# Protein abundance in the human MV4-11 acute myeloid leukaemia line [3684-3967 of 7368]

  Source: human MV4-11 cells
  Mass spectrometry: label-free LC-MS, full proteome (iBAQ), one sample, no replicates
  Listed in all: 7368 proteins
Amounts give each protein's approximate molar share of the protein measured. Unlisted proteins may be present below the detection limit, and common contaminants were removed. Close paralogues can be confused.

Rank	Gene name	Accession	Abundance (ppm)
3684	ABCB8	Q9NUT2	16
3685	IGFLR1	Q9H665	16
3686	COG7	P83436	16
3687	RBBP9	O75884	16
3688	TRIM33	Q9UPN9	16
3689	NCOR1	O75376	16
3690	WDR11	Q9BZH6	16
3691	UVRAG	Q9P2Y5	16
3692	MAPK12	P53778	16
3693	MIPEP	Q99797	16
3694	ZNF638	Q14966	16
3695	LY75	O60449	16
3696	MNAT1	P51948	16
3697	ZCRB1	Q8TBF4	16
3698	MYD88	Q99836	16
3699	PPP3CC	P48454	15
3700	SNUPN	O95149	15
3701	MTM1	Q13496	15
3702	CNOT11	Q9UKZ1	15
3703	PWP1	Q13610	15
3704	TYW5	A2RUC4	15
3705	CROCC	Q5TZA2	15
3706	CENPV	Q7Z7K6	15
3707	VPS51	Q9UID3	15
3708	ACYP2	P14621	15
3709	CUL4B	Q13620	15
3710	ZNF516	Q92618	15
3711	GMFB	P60983	15
3712	AGAP2	Q99490	15
3713	SLC33A1	O00400	15
3714	SLC2A1	P11166	15
3715	NEPRO	Q6NW34	15
3716	ZC3H4	Q9UPT8	15
3717	POM121C/POM121	A8CG34	15
3718	ATP12A	P54707	15
3719	ARFIP1	P53367	15
3720	LENG9	Q96B70	15
3721	NGLY1	Q96IV0	15
3722	WASL	O00401	15
3723	RPS6KA5	O75582	15
3724	DNAJC10	Q8IXB1	15
3725	PAK1IP1	Q9NWT1	15
3726	LRRFIP2	Q9Y608	15
3727	TFAP4	Q01664	15
3728	LPCAT2	Q7L5N7	15
3729	GPS2	Q13227	15
3730	ASCC3	Q8N3C0	15
3731	POLA1	P09884	15
3732	FASTKD5	Q7L8L6	15
3733	KATNA1	O75449	15
3734	KHDC4	Q7Z7F0	15
3735	RAB43	Q86YS6	15
3736	WAPL	Q7Z5K2	15
3737	TNIP1	Q15025	15
3738	NPC1	O15118	15
3739	ARL14EP	Q8N8R7	15
3740	LDB1	Q86U70	15
3741	SLC30A9	Q6PML9	15
3742	MED24	O75448	15
3743	POLR3A	O14802	15
3744	ITSN2	Q9NZM3	15
3745	SMPD4	Q9NXE4	15
3746	TMUB1	Q9BVT8	15
3747	HNMT	P50135	15
3748	MAN2C1	Q9NTJ4	15
3749	TM7SF3	Q9NS93	15
3750	REXO4	Q9GZR2	15
3751	ISCU	Q9H1K1	15
3752	DHX37	Q8IY37	15
3753	IMPACT	Q9P2X3	15
3754	ELL	P55199	15
3755	CTNNA1	P35221	15
3756	VPS52	Q8N1B4	15
3757	MAPRE2	Q15555	15
3758	ARMC8	Q8IUR7	15
3759	DYRK1A	Q13627	15
3760	MTRR	Q9UBK8	15
3761	PNO1	Q9NRX1	15
3762	GTF2H4	Q92759	15
3763	MYO1E	Q12965	15
3764	NCK2	O43639	15
3765	SKIC2	Q15477	15
3766	RBBP6	Q7Z6E9	15
3767	MORC2	Q9Y6X9	15
3768	RIPK3	Q9Y572	15
3769	STEAP3	Q658P3	15
3770	KCTD12	Q96CX2	15
3771	CCDC59	Q9P031	15
3772	PIGK	Q92643	15
3773	LSG1	Q9H089	15
3774	TRMT5	Q32P41	15
3775	NIPBL	Q6KC79	15
3776	TAF9	Q16594	15
3777	APAF1	O14727	15
3778	BRAP	Q7Z569	15
3779	MAN2A1	Q16706	15
3780	ATG13	O75143	15
3781	STK38L	Q9Y2H1	15
3782	ATP1A3	P13637	15
3783	HACL1	Q9UJ83	15
3784	NDRG3	Q9UGV2	15
3785	RRAGD	Q9NQL2	15
3786	HDDC3	Q8N4P3	14
3787	PPP4C	P60510	14
3788	CAAP1	Q9H8G2	14
3789	INTS9	Q9NV88	14
3790	SPRYD4	Q8WW59	14
3791	LIMS1	P48059	14
3792	BLM	P54132	14
3793	GINS4	Q9BRT9	14
3794	MED1	Q15648	14
3795	ATE1	O95260	14
3796	LARP4B	Q92615	14
3797	RMI2	Q96E14	14
3798	BLOC1S3	Q6QNY0	14
3799	KLF13	Q9Y2Y9	14
3800	STAM2	O75886	14
3801	RPL7L1	Q6DKI1	14
3802	ACTR5	Q9H9F9	14
3803	TAP1	Q03518	14
3804	FXR2	P51116	14
3805	COG8	Q96MW5	14
3806	HEATR5A	Q86XA9	14
3807	SCYL2	Q6P3W7	14
3808	IREB2	P48200	14
3809	IRF2BPL	Q9H1B7	14
3810	TGFBR1	P36897	14
3811	AGO1	Q9UL18	14
3812	ATL2	Q8NHH9	14
3813	IBA57	Q5T440	14
3814	PIP5K1A	Q99755	14
3815	ERCC2	P18074	14
3816	SERPINB7	O75635	14
3817	CTU2	Q2VPK5	14
3818	BCR	P11274	14
3819	CHMP2B	Q9UQN3	14
3820	PIP5K1C	O60331	14
3821	SMAD4	Q13485	14
3822	LANCL2	Q9NS86	14
3823	MAPKAPK5	Q8IW41	14
3824	NOP9	Q86U38	14
3825	SIL1	Q9H173	14
3826	ALKBH3	Q96Q83	14
3827	RCC1L	Q96I51	14
3828	ZEB2	O60315	14
3829	NIBAN1	Q9BZQ8	14
3830	NCEH1	Q6PIU2	14
3831	HAUS5	O94927	14
3832	MTX1	Q13505	14
3833	KDM4B	O94953	14
3834	FOXP1	Q9H334	14
3835	ASCC2	Q9H1I8	14
3836	SHARPIN	Q9H0F6	14
3837	WDR55	Q9H6Y2	14
3838	UBXN4	Q92575	14
3839	SINHCAF	Q9NP50	14
3840	UBR5	O95071	14
3841	GTF3C4	Q9UKN8	14
3842	MSH3	P20585	14
3843	IMPA2	O14732	14
3844	DHX38	Q92620	14
3845	ANAPC1	Q9H1A4	14
3846	MTOR	P42345	14
3847	TCIRG1	Q13488	14
3848	GOLGA5	Q8TBA6	14
3849	MRPS10	P82664	14
3850	NAGPA	Q9UK23	14
3851	FAM20B	O75063	14
3852	ENOSF1	Q7L5Y1	14
3853	MSTO1	Q9BUK6	14
3854	OTUD4	Q01804	14
3855	UQCC2	Q9BRT2	14
3856	GALNT7	Q86SF2	14
3857	TAP2	Q03519	14
3858	ANKHD1	Q8IWZ3	14
3859	EFL1	Q7Z2Z2	14
3860	LUZP1	Q86V48	14
3861	SAAL1	Q96ER3	14
3862	YIPF3	Q9GZM5	14
3863	REXO2	Q9Y3B8	14
3864	SSH3	Q8TE77	14
3865	NME4	O00746	14
3866	FOXK2	Q01167	14
3867	DDX10	Q13206	14
3868	NIBAN2	Q96TA1	14
3869	LDAH	Q9H6V9	14
3870	PML	P29590	14
3871	YIF1A	O95070	14
3872	MTIF3	Q9H2K0	14
3873	SASH3	O75995	14
3874	CHKB	Q9Y259	14
3875	DCP1B	Q8IZD4	14
3876	LMF2	Q9BU23	14
3877	CBX3	Q13185	14
3878	PDK1	Q15118	14
3879	ITM2C	Q9NQX7	14
3880	GGA3	Q9NZ52	14
3881	PAN3	Q58A45	14
3882	FLAD1	Q8NFF5	14
3883	PARL	Q9H300	14
3884	PTPRJ	Q12913	14
3885	RFX5	P48382	14
3886	RASAL3	Q86YV0	14
3887	SLC30A1	Q9Y6M5	14
3888	GABPB1	Q06547	14
3889	RARS2	Q5T160	14
3890	NUDT18	Q6ZVK8	13
3891	ALG2	Q9H553	13
3892	INTS7	Q9NVH2	13
3893	MAP4K4	O95819	13
3894	TAMM41	Q96BW9	13
3895	ECI2	O75521	13
3896	MIS12	Q9H081	13
3897	MVB12A	Q96EY5	13
3898	TOM1	O60784	13
3899	UNC119	Q13432	13
3900	INPPL1	O15357	13
3901	MTMR9	Q96QG7	13
3902	RPRD2	Q5VT52	13
3903	SLC25A4	P12235	13
3904	ZNRD2	O60232	13
3905	PRKACB	P22694	13
3906	SELENOK	Q9Y6D0	13
3907	DTD1	Q8TEA8	13
3908	RAB9A	P51151	13
3909	NOL10	Q9BSC4	13
3910	F8A1	P23610	13
3911	PRCP	P42785	13
3912	UQCC5	Q8WVI0	13
3913	AFDN	P55196	13
3914	EIF4G3	O43432	13
3915	PLCB3	Q01970	13
3916	TUBB8	Q3ZCM7	13
3917	DCAKD	Q8WVC6	13
3918	SLC12A7	Q9Y666	13
3919	FAM98A	Q8NCA5	13
3920	HAUS3	Q68CZ6	13
3921	TPRG1L	Q5T0D9	13
3922	CRLF3	Q8IUI8	13
3923	CREBBP	Q92793	13
3924	BICD2	Q8TD16	13
3925	PRMT7	Q9NVM4	13
3926	ARID1B	Q8NFD5	13
3927	GTF3C1	Q12789	13
3928	CASP2	P42575	13
3929	MCEE	Q96PE7	13
3930	NOM1	Q5C9Z4	13
3931	BUD23	O43709	13
3932	CEP44	Q9C0F1	13
3933	TUT1	Q9H6E5	13
3934	GMEB1	Q9Y692	13
3935	CUX1	P39880	13
3936	RPAIN	Q86UA6	13
3937	KCMF1	Q9P0J7	13
3938	GNL3L	Q9NVN8	13
3939	PPP2R5C	Q13362	13
3940	ERLEC1	Q96DZ1	13
3941	EPB41L2	O43491	13
3942	UBAC2	Q8NBM4	13
3943	CARD19	Q96LW7	13
3944	RPP14	O95059	13
3945	BRAT1	Q6PJG6	13
3946	RNF31	Q96EP0	13
3947	STMN3	Q9NZ72	13
3948	GOLGA8R/GOLGA8Q/GOLGA8N/…	I6L899	13
3949	MLH1	P40692	13
3950	CCDC88B	A6NC98	13
3951	NEDD1	Q8NHV4	13
3952	PTDSS2	Q9BVG9	13
3953	RBKS	Q9H477	13
3954	POLR3K	Q9Y2Y1	13
3955	PRCC	Q92733	13
3956	TRAPPC9	Q96Q05	13
3957	HGSNAT	Q68CP4	13
3958	UBASH3B	Q8TF42	13
3959	RBM33	Q96EV2	13
3960	FAHD1	Q6P587	13
3961	EHBP1L1	Q8N3D4	13
3962	RNF14	Q9UBS8	13
3963	SCAF4	O95104	13
3964	PEX5	P50542	13
3965	WDR81	Q562E7	13
3966	NUCB1	Q02818	13
3967	IGBP1	P78318	13